== Hras, GTPase HRas, Rattus norvegicus [P20171] ==

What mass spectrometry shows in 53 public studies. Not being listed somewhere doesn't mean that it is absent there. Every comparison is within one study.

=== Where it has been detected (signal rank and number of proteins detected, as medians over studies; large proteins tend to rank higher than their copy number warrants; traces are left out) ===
cerebral cortex | no. 300 of 3900 (1 study)
frontal cortex | no. 640 of 5800 (2 studies, 610 to 680)
trigeminal ganglion | no. 610 of 4800 (1 study)
medial amygdala | no. 680 of 4500 (1 study)
neocortex | no. 610 of 3300 (1 study)
hippocampus | no. 740 of 4600 (8 studies, middle half 520 to 1000)
nucleus accumbens | no. 880 of 5900 (2 studies, 520 to 1200)
INS-1E cells | no. 1500 of 10000 (1 study)
lung | no. 1200 of 6400 (2 studies, 1000 to 1300)
medial prefrontal cortex | no. 1000 of 4500 (1 study)
brain | no. 930 of 3200 (7 studies, 400 to 2200)
left ventricle | no. 1300 of 5400 (1 study)
spinal dorsal horn | no. 720 of 1700 (1 study)
right ventricle | no. 1300 of 5300 (1 study)
cardiomyocytes | no. 1500 of 5500 (1 study)
blood | no. 740 of 1400 (1 study)
left atrium | no. 1600 of 5600 (1 study)
right atrium | no. 1600 of 5700 (1 study)
visual cortex | no. 970 of 1900 (1 study)
urine | no. 980 of 1900 (1 study)
kidney | no. 1200 of 2900 (3 studies, 900 to 2400)
bone marrow mesenchymal stromal cells | no. 2000 of 7300 (1 study)
spinal cord | no. 1900 of 6200 (3 studies, 1300 to 2700)
heart | no. 1700 of 4300 (4 studies, 980 to 1900)
cortical neurons | no. 1800 of 4700 (1 study)
INS-1 832/13 cells | no. 1500 of 3200 (1 study)
heart left ventricle | no. 1700 of 3600 (2 studies, 1400 to 1900)
skeletal muscle | no. 1100 of 1700 (1 study)
liver | no. 1600 of 3400 (5 studies, 1300 to 2100)
heart ventricle | no. 1400 of 2100 (1 study)
lateral septum | no. 2000 of 3800 (1 study)
atrial cardiomyocytes | no. 2200 of 4400 (1 study)
cultured neuronal cells | no. 2800 of 6300 (1 study)
primitive heart tube | no. 3600 of 7100 (1 study)
heart primordium | no. 4200 of 7200 (1 study)

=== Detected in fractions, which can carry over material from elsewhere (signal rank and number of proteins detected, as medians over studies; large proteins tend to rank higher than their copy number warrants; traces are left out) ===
brain, synaptic vesicles | no. 200 of 2300 (2 studies, 170 to 230)
hippocampus, synaptoneurosomes | no. 270 of 3800 (1 study)
frontal cortex, synaptosomes | no. 410 of 6700 (1 study)
striatum, membranes | no. 450 of 2400 (1 study)
prefrontal cortex, synaptosomes | no. 430 of 1800 (1 study)
L6 myoblasts, membranes | no. 830 of 6200 (1 study)
INS-1E cells, nucleus | no. 2700 of 9300 (1 study)

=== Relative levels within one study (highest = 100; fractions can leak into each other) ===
brain 100, heart 28, kidney 21, skeletal muscle 16, down to testis 3
brain 100, kidney 43, liver 25, testis 22
fractions of INS-1E cells: whole 100, nucleus 41, membranes 10

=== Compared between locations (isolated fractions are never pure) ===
synaptic vesicle fraction vs synaptosome fraction — Rattus norvegicus brain — 5.3-fold higher (n=3)
brain vs liver — Rattus norvegicus — 3.9-fold higher (n=3)
membrane fraction vs total lysate — Rattus norvegicus INS-1E cells — 9.2-fold lower (n=3)
nucleus vs total lysate — Rattus norvegicus INS-1E cells — 2.5-fold lower (n=3)
kidney vs liver — Rattus norvegicus — 1.7-fold higher (n=3)
left atrium vs left ventricle — heart tissue of rats — 1.5-fold lower (n=3)
liver vs brain — Rattus norvegicus — 6.8-fold lower (n=8, technical repeats)
right atrium vs right ventricle — heart tissue of rats — 1.6-fold lower (n=3)